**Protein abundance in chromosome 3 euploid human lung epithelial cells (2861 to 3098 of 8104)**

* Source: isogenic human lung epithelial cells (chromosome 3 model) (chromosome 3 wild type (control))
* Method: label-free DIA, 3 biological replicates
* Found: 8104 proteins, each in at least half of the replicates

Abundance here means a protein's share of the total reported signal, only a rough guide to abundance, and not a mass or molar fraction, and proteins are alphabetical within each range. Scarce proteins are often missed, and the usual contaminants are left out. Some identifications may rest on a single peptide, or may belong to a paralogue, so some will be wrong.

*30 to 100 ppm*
Alanine--tRNA ligase, mitochondrial (AARS2); Alanyl-tRNA editing protein Aarsd1 (AARSD1); sn-1-specific diacylglycerol lipase ABHD11 (ABHD11); Actin-binding LIM protein 1 (ABLIM1); Lysosomal acid phosphatase (ACP2); Aminoacylase-1 (ACY1); Adipogenesis regulatory factor (ADIRF); ADP-dependent glucokinase (ADPGK); 1-acyl-sn-glycerol-3-phosphate acyltransferase alpha (AGPAT1); Protein ELYS (AHCTF1); Adenylate kinase isoenzyme 6 (AK6); Proline-rich AKT1 substrate 1 (AKT1S1); Arfaptin-1 (ARFIP1); Rho guanine nucleotide exchange factor 16 (ARHGEF16); Rho guanine nucleotide exchange factor 2 (ARHGEF2); ADP-ribosylation factor-like protein 2 (ARL2); ADP-ribosylation factor-like protein 2-binding protein (ARL2BP); Armadillo repeat-containing protein 1 (ARMC1); Armadillo repeat-containing protein 10 (ARMC10); Activating signal cointegrator 1 complex subunit 2 (ASCC2); Activating signal cointegrator 1 complex subunit 3 (ASCC3); Set1/Ash2 histone methyltransferase complex subunit ASH2 (ASH2L).
Tether containing UBX domain for GLUT4 (ASPSCR1); Ubiquitin-like modifier-activating enzyme ATG7 (ATG7); Atlastin-2 (ATL2); Small ribosomal subunit protein mS38 (AURKAIP1); Protein bicaudal D homolog 2 (BICD2); Bromodomain-containing protein 3 (BRD3); Protein C10 (C12orf57); Protein Njmu-R1 (C17orf75); UPF0488 protein C8orf33 (C8orf33); Chromobox protein homolog 8 (CBX8); Coiled-coil domain-containing protein 186 (CCDC186); Coiled-coil domain-containing protein 22 (CCDC22); Coiled-coil domain-containing protein 9 (CCDC9); Leukocyte surface antigen CD47 (CD47); Cell division cycle protein 23 homolog (CDC23); CDK5 regulatory subunit-associated protein 3 (CDK5RAP3); Centromere protein V (CENPV); Ceramide transfer protein (CERT1); Chromodomain-helicase-DNA-binding protein 1 (CHD1); Charged multivesicular body protein 2a (CHMP2A); Cytosolic iron-sulfur assembly component 2B (CIAO2B); CLIP-associating protein 1 (CLASP1).
Putative lipid scramblase CLPTM1 (CLPTM1); COX assembly mitochondrial protein 2 homolog (CMC2); Protein CMSS1 (CMSS1); CCR4-NOT transcription complex subunit 9 (CNOT9); Coilin (COIL); Cystatin-C (CST3); Procathepsin L (CTSL); Cullin-1 (CUL1); Lanosterol 14-alpha demethylase (CYP51A1); N(G),N(G)-dimethylarginine dimethylaminohydrolase 1 (DDAH1); Probable ATP-dependent RNA helicase DDX20 (DDX20); Probable ATP-dependent RNA helicase DDX49 (DDX49); ATP-dependent RNA helicase DDX51 (DDX51); Derlin-2 (DERL2); ATP-dependent DNA/RNA helicase DHX36 (DHX36); Endoribonuclease Dicer (DICER1); Nondiscriminating glutamyl-tRNA synthetase EARS2, mitochondrial (EARS2); Elongation factor-like GTPase 1 (EFL1); Histone-lysine N-methyltransferase EHMT1 (EHMT1); Translation initiation factor eIF2B subunit beta (EIF2B2); ER membrane protein complex subunit 8 (EMC8); Ephrin type-B receptor 3 (EPHB3).
Epidermal growth factor receptor substrate 15 (EPS15); Epidermal growth factor receptor kinase substrate 8-like protein 2 (EPS8L2); Exosome complex component RRP46 (EXOSC5); Acyl-CoA 6-desaturase (FADS2); Protein FAM210A (FAM210A); Transcriptional repressor p66-alpha (GATAD2A); Lysosomal acid glucosylceramidase (GBA1); Glycine cleavage system H protein, mitochondrial (GCSH); mRNA export factor GLE1 (GLE1); G-patch domain and KOW motifs-containing protein (GPKOW); Glycogen synthase kinase-3 alpha (GSK3A); Maleylacetoacetate isomerase (GSTZ1); Transcription initiation factor IIB (GTF2B); HBS1-like protein (HBS1L); Protein Hikeshi (HIKESHI); High mobility group nucleosome-binding domain-containing protein 4 (HMGN4); Iron-sulfur cluster assembly factor IBA57, mitochondrial (IBA57); Inhibitor of nuclear factor kappa-B kinase-interacting protein (IKBIP); NF-kappa-B essential modulator (IKBKG); Integrator complex subunit 11 (INTS11); Insulin receptor substrate 1 (IRS1); Pre-mRNA-splicing factor ISY1 homolog (ISY1).
Integrin alpha-V (ITGAV); Inosine triphosphate pyrophosphatase (ITPA); Inositol 1,4,5-trisphosphate-gated calcium channel ITPR3 (ITPR3); Isovaleryl-CoA dehydrogenase, mitochondrial (IVD); Lysine-specific demethylase 3B (KDM3B); KH homology domain-containing protein 4 (KHDC4); Kinesin light chain 4 (KLC4); Ragulator complex protein LAMTOR5 (LAMTOR5); RNA polymerase-associated protein LEO1 (LEO1); Legumain (LGMN); Lysosomal acid lipase/cholesteryl ester hydrolase (LIPA); Lysophosphatidylcholine acyltransferase 2 (LPCAT2); Leucine-rich repeat flightless-interacting protein 2 (LRRFIP2); Protein LSM14 homolog A (LSM14A); Lipolysis-stimulated lipoprotein receptor (LSR); Protein LTV1 homolog (LTV1); Mitotic spindle assembly checkpoint protein MAD2A (MAD2L1); E3 ubiquitin-protein transferase MAEA (MAEA); Dual specificity mitogen-activated protein kinase kinase 3 (MAP2K3); Dual specificity mitogen-activated protein kinase kinase 4 (MAP2K4); Mitogen-activated protein kinase 14 (MAPK14); Methyl-CpG-binding domain protein 1 (MBD1).
Enoyl-[acyl-carrier-protein] reductase, mitochondrial (MECR); Mediator of RNA polymerase II transcription subunit 1 (MED1); Mediator of RNA polymerase II transcription subunit 27 (MED27); tRNA (guanine-N(7)-)-methyltransferase (METTL1); Mesoderm induction early response protein 3 (MIER3); Mitochondrial intermediate peptidase (MIPEP); MMS19 nucleotide excision repair protein homolog (MMS19); Mortality factor 4-like protein 2 (MORF4L2); Mitochondrial pyruvate carrier 1 (MPC1); Large ribosomal subunit protein uL16m (MRPL16); Large ribosomal subunit protein mL53 (MRPL53); Small ribosomal subunit protein uS10m (MRPS10); Serine/threonine-protein kinase mTOR (MTOR); Interferon-induced GTP-binding protein Mx1 (MX1); Mitotic-spindle organizing protein 2B (MZT2B); Asparaginyl-tRNA synthetase (NARS2); Condensin complex subunit 1 (NCAPD2); Nucleoporin NDC1 (NDC1); NADH dehydrogenase [ubiquinone] 1 alpha subcomplex subunit 3 (NDUFA3); NADH dehydrogenase [ubiquinone] 1 beta subcomplex subunit 5, mitochondrial (NDUFB5); NADH dehydrogenase [ubiquinone] 1 beta subcomplex subunit 6 (NDUFB6); Negative elongation factor C/D (NELFCD).
Protein Niban 1 (NIBAN1); Probable aminopeptidase NPEPL1 (NPEPL1); Nuclear receptor 2C2-associated protein (NR2C2AP); 28S rRNA (cytosine-C(5))-methyltransferase (NSUN5); Cytosolic purine 5'-nucleotidase (NT5C2); Nucleobindin-2 (NUCB2); Protein numb homolog (NUMB); Numb-like protein (NUMBL); Nuclear pore glycoprotein p62 (NUP62); NTF2-related export protein 2 (NXT2); Prolyl 3-hydroxylase 1 (P3H1); Bifunctional 3'-phosphoadenosine 5'-phosphosulfate synthase 1 (PAPSS1); Pericentriolar material 1 protein (PCM1); Protein disulfide-isomerase A5 (PDIA5); PDZ and LIM domain protein 2 (PDLIM2); [Pyruvate dehydrogenase [acetyl-transferring]]-phosphatase 1, mitochondrial (PDP1); Pleckstrin homology-like domain family B member 2 (PHLDB2); 14 kDa phosphohistidine phosphatase (PHPT1); GPI-anchor transamidase (PIGK); Phosphatidylinositol 3-kinase catalytic subunit type 3 (PIK3C3); Peptidyl-prolyl cis-trans isomerase NIMA-interacting 1 (PIN1); PITH domain-containing protein 1 (PITHD1).
Serine/threonine-protein kinase N2 (PKN2); Plexin-B2 (PLXNB2); DNA-directed RNA polymerase I subunit RPA49 (POLR1E); DNA-directed RNA polymerase I subunit RPA43 (POLR1F); DNA-directed RNA polymerase II subunit RPB4 (POLR2D); DNA-directed RNA polymerases I, II, and III subunit RPABC3 (POLR2H); Peptidyl-prolyl cis-trans isomerase-like 4 (PPIL4); Serine/threonine-protein phosphatase 4 regulatory subunit 2 (PPP4R2); Serine/threonine-protein phosphatase 4 regulatory subunit 3A (PPP4R3A); PRA1 family protein 2 (PRAF2); DNA primase small subunit (PRIM1); DNA primase large subunit (PRIM2); Proteasome activator complex subunit 4 (PSME4); Proteasome assembly chaperone 2 (PSMG2); Protein-tyrosine kinase 2-beta (PTK2B); Tyrosine-protein phosphatase non-receptor type 23 (PTPN23); Receptor-type tyrosine-protein phosphatase F (PTPRF); Peroxidasin homolog (PXDN); Ras-related protein Rab-12 (RAB12); Rab9 effector protein with kelch motifs (RABEPK); Ran-binding protein 3 (RANBP3); Retinoblastoma-binding protein 5 (RBBP5).
RNA-binding protein 26 (RBM26); RNA-binding protein 4 (RBM4); Retrotransposon Gag-like protein 8A (RTL8A); Protein strawberry notch homolog 2 (SBNO2); Scavenger receptor class B member 1 (SCARB1); Protein SCO1 homolog, mitochondrial (SCO1); Nucleotide exchange factor SIL1 (SIL1); Signal-induced proliferation-associated protein 1 (SIPA1); Solute carrier family 12 member 2 (SLC12A2); Monocarboxylate transporter 1 (SLC16A1); Sodium-coupled neutral amino acid symporter 1 (SLC38A1); Mothers against decapentaplegic homolog 2 (SMAD2); SWI/SNF complex subunit SMARCC2 (SMARCC2); Nonsense-mediated mRNA decay factor SMG7 (SMG7); Sorting nexin-27 (SNX27); Vinexin (SORBS3); Nuclear body protein SP140-like protein (SP140L); Signal peptidase complex subunit 1 (SPCS1); SRSF protein kinase 2 (SRPK2); Signal recognition particle receptor subunit alpha (SRPRA); Protein phosphatase Slingshot homolog 3 (SSH3); Syntaxin-binding protein 3 (STXBP3).
Transcription elongation factor SPT4 (SUPT4H1); Transcription elongation factor SPT5 (SUPT5H); Symplekin (SYMPK); TBC1 domain family member 15 (TBC1D15); Tubulin-specific chaperone C (TBCC); Transcription factor AP-2-alpha (TFAP2A); Alpha-globin transcription factor CP2 (TFCP2); tRNA (guanine(6)-N(2))-methyltransferase THUMP3 (THUMPD3); Complex I assembly factor TIMMDC1, mitochondrial (TIMMDC1); Triokinase/FMN cyclase (TKFC); Transmembrane emp24 domain-containing protein 2 (TMED2); Transmembrane protein 104 (TMEM104); Protein O-mannosyl-transferase TMTC3 (TMTC3); Toll-interacting protein (TOLLIP); Trafficking protein particle complex subunit 1 (TRAPPC1); Trafficking protein particle complex subunit 4 (TRAPPC4); Activating signal cointegrator 1 (TRIP4); Thyroid receptor-interacting protein 6 (TRIP6); tRNA (guanine(26)-N(2))-dimethyltransferase (TRMT1); Tetraspanin-13 (TSPAN13); Alpha-tocopherol transfer protein-like (TTPAL); Ubiquitin-like modifier-activating enzyme 6 (UBA6).
Ubiquitin-conjugating enzyme E2 A (UBE2A); Ubiquitin-conjugating enzyme E2 R2 (UBE2R2); Ubiquitin-protein ligase E3A (UBE3A); Ubiquitin domain-containing protein UBFD1 (UBFD1); Ubiquitin-like protein 4A (UBL4A); E3 UFM1-protein ligase 1 (UFL1); UDP-glucose:glycoprotein glucosyltransferase 2 (UGGT2); E3 ubiquitin-protein ligase UHRF1 (UHRF1); Vesicle-associated membrane protein 7 (VAMP7); Vacuolar protein sorting-associated protein 28 homolog (VPS28); Vesicle transport through interaction with t-SNAREs homolog 1A (VTI1A); WASH complex subunit 2C (WASHC2C); WASH complex subunit 4 (WASHC4); WD repeat-containing protein 46 (WDR46); NEDD4-like E3 ubiquitin-protein ligase WWP2 (WWP2); Zinc finger protein 185 (ZNF185); Zinc finger protein 428 (ZNF428); Protein zwilch homolog (ZWILCH).